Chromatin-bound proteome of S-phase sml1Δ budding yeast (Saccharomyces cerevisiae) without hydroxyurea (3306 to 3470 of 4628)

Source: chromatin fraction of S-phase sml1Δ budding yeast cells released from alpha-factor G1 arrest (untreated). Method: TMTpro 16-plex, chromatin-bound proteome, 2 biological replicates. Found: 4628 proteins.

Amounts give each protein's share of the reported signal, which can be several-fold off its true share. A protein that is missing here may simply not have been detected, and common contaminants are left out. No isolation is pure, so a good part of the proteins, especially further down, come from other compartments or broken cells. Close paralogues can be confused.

3306. SHR3 – Secretory component protein SHR3 [Q02774]: 40 ppm, usual location: endoplasmic reticulum
3307. RPB9 – DNA-directed RNA polymerase II subunit RPB9 [P27999]: 40 ppm, usual location: nucleus and nucleolus
3308. PRP18 – Pre-mRNA-splicing factor 18 [P33411]: 40 ppm, usual location: nucleus
3309. ISU1 – Iron sulfur cluster assembly protein 1, mitochondrial [Q03020]: 40 ppm, usual location: mitochondrion
3310. YJR011C – Uncharacterized protein YJR011C [P47086]: 40 ppm
3311. POP4 – RNases MRP/P 32.9 kDa subunit [P38336]: 40 ppm, usual location: nucleus
3312. EHD3 – Small ribosomal subunit protein mS47 [P28817]: 40 ppm, usual location: mitochondrion
3313. GRX1 – Glutaredoxin-1 [P25373]: 40 ppm, usual location: cytoplasm and nucleus
3314. CNL1 – Biogenesis of lysosome-related organelles complex 1 subunit CNL1 [Q06333]: 40 ppm, usual location: cytoplasm
3315. EFM4 – Protein-lysine N-methyltransferase EFM4 [P40516]: 40 ppm, usual location: cytoplasm
3316. HSH49 – Protein HSH49 [Q99181]: 40 ppm, usual location: nucleus
3317. POS5 – NADH kinase POS5, mitochondrial [Q06892]: 39 ppm, usual location: mitochondrion
3318. NCS6 – Cytoplasmic tRNA 2-thiolation protein 1 [P53088]: 39 ppm, usual location: cytoplasm and mitochondrion
3319. VPS51 – Vacuolar protein sorting-associated protein 51 [P36116]: 39 ppm, usual location: Golgi and endosome membrane
3320. ENT4 – Epsin-4 [Q07872]: 39 ppm
3321. SNF8 – Vacuolar-sorting protein SNF8 [Q12483]: 39 ppm, usual location: cytoplasm and endosome membrane
3322. YGL108C – Uncharacterized protein YGL108C [P53139]: 39 ppm, usual location: cytoplasm and cytosol
3323. TY2B-OR2 – Transposon Ty2-OR2 Gag-Pol polyprotein [Q12501]: 39 ppm, usual location: cytoplasm and nucleus
3324. HSP31 – Glutathione-independent glyoxalase HSP31 [Q04432]: 39 ppm, usual location: cytoplasm and p-body
3325. MCH4 – Probable transporter MCH4 [Q08268]: 39 ppm, usual location: membrane
3326. CAB3 – Coenzyme A biosynthesis protein 3 [P36076]: 39 ppm, usual location: cytoplasm
3327. ENT1 – Epsin-1 [Q12518]: 39 ppm, usual location: cytoplasm and membrane
3328. GRX5 – Monothiol glutaredoxin-5, mitochondrial [Q02784]: 39 ppm, usual location: mitochondrion
3329. BSC5 – Bypass of stop codon protein 5 [P53755]: 39 ppm
3330. DYN3 – Cytoplasmic dynein intermediate light chain DYN3 [Q04949]: 39 ppm, usual location: cytoplasm and cytoskeleton
3331. DFM1 – DER1-like family member protein 1 [Q12743]: 39 ppm, usual location: endoplasmic reticulum
3332. SSP120 – Protein SSP120 [P39931]: 39 ppm
3333. ARA1 – D-arabinose dehydrogenase [NAD(P)+] heavy chain [P38115]: 39 ppm, usual location: cytoplasm
3334. PFY1 – Profilin [P07274]: 39 ppm, usual location: cytoplasm and cytoskeleton
3335. MRP2 – Small ribosomal subunit protein uS14m [P10663]: 39 ppm, usual location: mitochondrion
3336. BER1 – SRR1-like protein BER1 [Q06688]: 39 ppm, usual location: cytoplasm and cytoskeleton
3337. CDC42 – Cell division control protein 42 [P19073]: 39 ppm, usual location: cell membrane
3338. NNT1 – Protein N-terminal and lysine N-methyltransferase EFM7 [Q05874]: 39 ppm, usual location: cytoplasm
3339. RRN10 – RNA polymerase I-specific transcription initiation factor RRN10 [P38204]: 39 ppm, usual location: nucleus and nucleolus
3340. TUB4 – Tubulin gamma chain [P53378]: 39 ppm, usual location: cytoplasm and cytoskeleton
3341. RME1 – Zinc finger protein RME1 [P32338]: 39 ppm, usual location: nucleus
3342. ASA1 – ASTRA-associated protein 1 [Q06822]: 39 ppm, usual location: nucleus
3343. BUD17 – Putative pyridoxal kinase BUD17 [P53727]: 38 ppm, usual location: cytoplasm and nucleus
3344. GUT1 – Glycerol kinase [P32190]: 38 ppm
3345. ALG5 – Dolichyl-phosphate beta-glucosyltransferase [P40350]: 38 ppm, usual location: endoplasmic reticulum
3346. ARK1 – Actin-regulating kinase 1 [P53974]: 38 ppm, usual location: cytoplasm and cytoskeleton
3347. YDR444W – Putative lipase YDR444W [Q04093]: 38 ppm, usual location: cytoplasm
3348. BCH2 – Protein BCH2 [P36122]: 38 ppm, usual location: Golgi
3349. PEX7 – Peroxisomal targeting signal 2 receptor [P39108]: 38 ppm, usual location: cytoplasm and cytosol
3350. PAN6 – Pantoate--beta-alanine ligase [P40459]: 38 ppm, usual location: cytoplasm and nucleus
3351. PLP1 – Phosducin-like protein 1 [Q04004]: 38 ppm, usual location: cytoplasm
3352. IML3 – Inner kinetochore subunit IML3 [P38265]: 38 ppm, usual location: nucleus and chromosome
3353. FCY1 – Cytosine deaminase [Q12178]: 38 ppm, usual location: cytoplasm and nucleus
3354. RNR3 – Ribonucleoside-diphosphate reductase large chain 2 [P21672]: 38 ppm, usual location: cytoplasm
3355. YIL161W – Uncharacterized protein YIL161W [P40449]: 38 ppm
3356. PET122 – Protein PET122, mitochondrial [P10355]: 38 ppm, usual location: mitochondrion
3357. CWH43 – Protein CWH43 [P25618]: 38 ppm, usual location: cell membrane and endoplasmic reticulum
3358. DAT1 – Oligo(A)/oligo(T)-binding protein [P13483]: 38 ppm
3359. LAG1 – Ceramide synthase LAG1 [P38703]: 38 ppm, usual location: endoplasmic reticulum
3360. APS2 – AP-2 complex subunit sigma [Q00381]: 38 ppm, usual location: cell membrane and membrane
3361. KTR7 – Probable mannosyltransferase KTR7 [P40504]: 38 ppm, usual location: membrane
3362. ANR2 – Uncharacterized protein ANR2 [P36090]: 38 ppm, usual location: lipid droplet
3363. AFG1 – Protein AFG1 [P32317]: 38 ppm
3364. YIP3 – Prenylated Rab acceptor 1 [P53633]: 38 ppm, usual location: Golgi and peroxisome
3365. CDC50 – Phospholipid-transporting ATPase accessory subunit CDC50 [P25656]: 38 ppm, usual location: Golgi and late endosome membrane
3366. GPN3 – GPN-loop GTPase 3 [Q06543]: 37 ppm
3367. GPN2 – GPN-loop GTPase 2 [Q08726]: 37 ppm, usual location: cytoplasm
3368. PPN2 – Zinc-dependent endopolyphosphatase [P40152]: 37 ppm, usual location: vacuole
3369. CCE1 – Cruciform cutting endonuclease 1, mitochondrial [Q03702]: 37 ppm, usual location: mitochondrion
3370. GSM1 – Glucose starvation modulator protein 1 [P42950]: 37 ppm, usual location: nucleus
3371. EXP1 – ER export of PMA1 protein 1 [Q07541]: 37 ppm, usual location: endoplasmic reticulum and cytoplasmic vesicle
3372. MRPL49 – Large ribosomal subunit protein bL21m [P40858]: 37 ppm, usual location: mitochondrion
3373. VPS27 – Vacuolar protein sorting-associated protein 27 [P40343]: 37 ppm, usual location: endosome membrane
3374. ORT1 – Mitochondrial ornithine transporter 1 [Q12375]: 37 ppm, usual location: mitochondrion
3375. GDA1 – Guanosine-diphosphatase [P32621]: 37 ppm, usual location: Golgi
3376. VPS20 – Vacuolar protein sorting-associated protein 20 [Q04272]: 37 ppm, usual location: endosome membrane and vacuole
3377. NUS1 – Dehydrodolichyl diphosphate synthase complex subunit NUS1 [Q12063]: 37 ppm, usual location: endoplasmic reticulum and lipid droplet
3378. YMR1 – Phosphoinositide 3-phosphatase [P47147]: 37 ppm, usual location: cytoplasm
3379. BTN2 – Protein BTN2 [P53286]: 37 ppm, usual location: cytoplasm and late endosome
3380. TFB6 – General transcription and DNA repair factor IIH subunit TFB6 [Q08816]: 37 ppm, usual location: cytoplasm and nucleus
3381. YHR112C – Uncharacterized trans-sulfuration enzyme YHR112C [P38716]: 37 ppm
3382. MBA1 – Inner membrane mitoribosome receptor MBA1, mitochondrial [P38300]: 37 ppm, usual location: mitochondrion
3383. ILM1 – Protein ILM1 [P47155]: 37 ppm, usual location: endoplasmic reticulum
3384. KAR9 – Karyogamy protein KAR9 [P32526]: 36 ppm, usual location: nucleus and cytoplasm
3385. CAK1 – Serine/threonine-protein kinase CAK1 [P43568]: 36 ppm
3386. YBL036C – Pyridoxal phosphate homeostasis protein [P38197]: 36 ppm, usual location: cytoplasm and nucleus
3387. DIA2 – Protein DIA2 [Q08496]: 36 ppm, usual location: nucleus
3388. PBR1 – Uncharacterized oxidoreductase YNL181W [P53878]: 36 ppm, usual location: endoplasmic reticulum
3389. MSY1 – Tyrosine--tRNA ligase, mitochondrial [P48527]: 36 ppm, usual location: mitochondrion
3390. HPA3 – D-amino-acid N-acetyltransferase HPA3 [P39979]: 36 ppm, usual location: cytoplasm and nucleus
3391. TTI2 – TEL2-interacting protein 2 [P47168]: 36 ppm, usual location: cytoplasm and nucleus
3392. MAF1 – Repressor of RNA polymerase III transcription MAF1 [P41910]: 36 ppm, usual location: cytoplasm and nucleus
3393. UTR2 – Congo red hypersensitive protein 2 [P32623]: 36 ppm, usual location: secreted and cell wall
3394. YLR352W – F-box protein YLR352W [Q06479]: 36 ppm
3395. CHO1 – CDP-diacylglycerol--serine O-phosphatidyltransferase [P08456]: 36 ppm, usual location: microsome membrane and endoplasmic reticulum
3396. FRM2 – nitroreductase FRM2 [P37261]: 36 ppm, usual location: cytoplasm and nucleus
3397. ELP6 – Elongator complex protein 6 [Q04868]: 36 ppm, usual location: cytoplasm and nucleus
3398. YKR070W – Mitochondrial hydrolase YKR070W [P36151]: 36 ppm, usual location: mitochondrion
3399. SCS2 – Vesicle-associated membrane protein-associated protein SCS2 [P40075]: 36 ppm, usual location: endoplasmic reticulum and nucleus
3400. FMP41 – Oxaloacetate tautomerase FMP41, mitochondrial [P53889]: 36 ppm, usual location: mitochondrion
3401. UTH1 – Probable secreted beta-glucosidase UTH1 [P36135]: 36 ppm, usual location: mitochondrion and secreted
3402. TNA1 – High-affinity nicotinic acid transporter [P53322]: 36 ppm, usual location: membrane
3403. CPR4 – Peptidyl-prolyl cis-trans isomerase CPR4 [P25334]: 36 ppm, usual location: membrane
3404. SRL3 – Protein SRL3 [P36167]: 36 ppm, usual location: cytoplasm
3405. NDL1 – Nuclear distribution protein nudE homolog 1 [Q06568]: 36 ppm, usual location: nucleus and cytoplasm
3406. DAP2 – Dipeptidyl aminopeptidase B [P18962]: 36 ppm, usual location: vacuole
3407. HER2 – Glutamyl-tRNA(Gln) amidotransferase subunit A, mitochondrial [Q03557]: 36 ppm, usual location: mitochondrion
3408. PIS1 – CDP-diacylglycerol--inositol 3-phosphatidyltransferase [P06197]: 36 ppm, usual location: microsome membrane and endoplasmic reticulum
3409. SUL2 – Sulfate permease 2 [Q12325]: 36 ppm, usual location: membrane
3410. KKQ8 – Probable serine/threonine-protein kinase KKQ8 [P36004]: 36 ppm, usual location: cytoplasm
3411. MGL2 – Monoacylglycerol lipase [Q03649]: 36 ppm
3412. HSP10 – 10 kDa heat shock protein, mitochondrial [P38910]: 36 ppm, usual location: mitochondrion
3413. OCA4 – Protein OCA4 [P25366]: 35 ppm
3414. FAP1 – FKBP12-associated protein 1 [P53971]: 35 ppm, usual location: cytoplasm and nucleus
3415. ARL3 – ADP-ribosylation factor-like protein 3 [Q02804]: 35 ppm, usual location: Golgi
3416. RPA14 – DNA-directed RNA polymerase I subunit RPA14 [P50106]: 35 ppm, usual location: nucleus and nucleolus
3417. YGL159W – Uncharacterized protein YGL159W [P53110]: 35 ppm
3418. TRX1 – Thioredoxin-1 [P22217]: 35 ppm, usual location: nucleus and cytoplasm
3419. LAG2 – Cullin-associated NEDD8-dissociated protein 1 homolog [Q92325]: 35 ppm
3420. BET3 – Trafficking protein particle complex subunit BET3 [P36149]: 35 ppm, usual location: Golgi and endoplasmic reticulum
3421. SUT1 – Sterol uptake protein 1 [P53032]: 35 ppm, usual location: cytoplasm and nucleus
3422. UBC5 – Ubiquitin-conjugating enzyme E2-16 kDa [P15732]: 35 ppm
3423. AIM36 – Altered inheritance of mitochondria protein 36, mitochondrial [Q03798]: 35 ppm, usual location: mitochondrion
3424. YDR132C – Uncharacterized protein YDR132C [Q03900]: 35 ppm, usual location: cytoplasm and nucleus
3425. RIB3 – 3,4-dihydroxy-2-butanone 4-phosphate synthase [Q99258]: 35 ppm, usual location: cytoplasm and nucleus
3426. HES1 – Oxysterol-binding protein homolog 5 [P35843]: 35 ppm, usual location: vacuole and bud neck
3427. APD1 – Actin patches distal protein 1 [P38281]: 35 ppm, usual location: cytoplasm and nucleus
3428. MET2 – Homoserine O-acetyltransferase [P08465]: 35 ppm, usual location: cytoplasm
3429. RCF1 – Respiratory supercomplex factor 1, mitochondrial [Q03713]: 35 ppm, usual location: mitochondrion
3430. KEX1 – Pheromone-processing carboxypeptidase KEX1 [P09620]: 35 ppm, usual location: Golgi
3431. FOL3 – Dihydrofolate synthetase [Q12676]: 35 ppm, usual location: cytoplasm
3432. KNS1 – Dual specificity protein kinase KNS1 [P32350]: 35 ppm
3433. GEF1 – Anion/proton exchange transporter GEF1 [P37020]: 35 ppm, usual location: Golgi and endosome membrane
3434. MIA40 – Mitochondrial intermembrane space import and assembly protein 40 [P36046]: 35 ppm, usual location: mitochondrion
3435. YPL034W – Uncharacterized protein YPL034W [Q03083]: 35 ppm
3436. GTT1 – Glutathione S-transferase 1 [P40582]: 35 ppm, usual location: endoplasmic reticulum
3437. DCS2 – Inactive diphosphatase DCS2 [Q12123]: 35 ppm, usual location: cytoplasm and perinuclear region
3438. COQ9 – Ubiquinone biosynthesis protein COQ9, mitochondrial [Q05779]: 34 ppm, usual location: mitochondrion
3439. MID2 – Cell wall integrity sensor MID2 [P36027]: 34 ppm, usual location: cell membrane
3440. TSR3 – 18S rRNA aminocarboxypropyltransferase [Q12094]: 34 ppm, usual location: cytoplasm and nucleus
3441. PRC1 – Carboxypeptidase Y [P00729]: 34 ppm, usual location: vacuole
3442. ZNF1 – Respiratory transcription factor ZNF1 [P43551]: 34 ppm, usual location: nucleus
3443. EAP1 – Protein EAP1 [P36041]: 34 ppm, usual location: cytoplasm
3444. VAC17 – vacuole-related protein 17 [P25591]: 34 ppm, usual location: vacuole
3445. RPL15B – Large ribosomal subunit protein eL15B [P54780]: 34 ppm, usual location: cytoplasm
3446. PEX21 – Peroxisomal protein PEX21 [P50091]: 34 ppm, usual location: cytoplasm and cytosol
3447. TDA1 – Serine/threonine-protein kinase TDA1 [Q03533]: 34 ppm, usual location: cytoplasm and nucleus
3448. DSD1 – D-serine dehydratase [P53095]: 34 ppm
3449. LSB5 – LAS seventeen-binding protein 5 [P25369]: 34 ppm, usual location: cytoplasm and cell cortex
3450. ATP17 – ATP synthase subunit f, mitochondrial [Q06405]: 34 ppm, usual location: mitochondrion
3451. INM1 – Inositol monophosphatase 1 [P38710]: 34 ppm, usual location: cytoplasm and nucleus
3452. SVP26 – Protein SVP26 [P38869]: 34 ppm, usual location: Golgi
3453. FMP40 – Protein adenylyltransferase SelO, mitochondrial [Q08968]: 34 ppm, usual location: mitochondrion
3454. CAF20 – Cap-associated protein CAF20 [P12962]: 34 ppm, usual location: cytoplasm
3455. COS6 – Protein COS6 [P53344]: 34 ppm, usual location: membrane
3456. YPT10 – GTP-binding protein YPT10 [P38146]: 34 ppm, usual location: cell membrane and vesicle
3457. MRPS8 – Small ribosomal subunit protein uS8m [Q03799]: 34 ppm, usual location: mitochondrion
3458. YHI9 – Uncharacterized isomerase YHI9 [P38765]: 34 ppm
3459. YBL028C – UPF0642 protein YBL028C [P38202]: 34 ppm
3460. MRP17 – Small ribosomal subunit protein bS6m [P28778]: 34 ppm, usual location: mitochondrion
3461. QCR6 – Cytochrome b-c1 complex subunit 6, mitochondrial [P00127]: 34 ppm, usual location: mitochondrion
3462. YLR179C – Uncharacterized protein YLR179C [Q06252]: 34 ppm
3463. SNG1 – Nitrosoguanidine resistance protein SNG1 [P46950]: 34 ppm, usual location: membrane
3464. YKL133C – Protein MRG3-like [P36066]: 33 ppm, usual location: membrane
3465. MKC7 – Aspartic proteinase MKC7 [P53379]: 33 ppm, usual location: cell membrane
3466. CHS6 – Chitin biosynthesis protein CHS6 [P40955]: 33 ppm, usual location: Golgi
3467. PET100 – Protein PET100, mitochondrial [P38958]: 33 ppm, usual location: mitochondrion
3468. MET8 – Siroheme biosynthesis protein MET8 [P15807]: 33 ppm
3469. UBP16 – Ubiquitin carboxyl-terminal hydrolase 16 [Q02863]: 33 ppm
3470. UTR4 – Enolase-phosphatase E1 [P32626]: 33 ppm, usual location: cytoplasm and nucleus